# Chlorocebus sabaeus HSP90AA1, HATPase_c domain-containing protein

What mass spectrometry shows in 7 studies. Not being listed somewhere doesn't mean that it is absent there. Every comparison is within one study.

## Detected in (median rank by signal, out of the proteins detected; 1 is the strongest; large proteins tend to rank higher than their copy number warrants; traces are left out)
  Vero E6 cells (Chlorocebus sabaeus with Severe acute respiratory syndrome coronavirus 2); rank 68 of 2000 (6 studies, 17 to 1700)
  COS-7 cells; rank 360 of 7900 (1 study)
  Vero E6 cells; rank 1200 of 5100 (2 studies, 650 to 1800)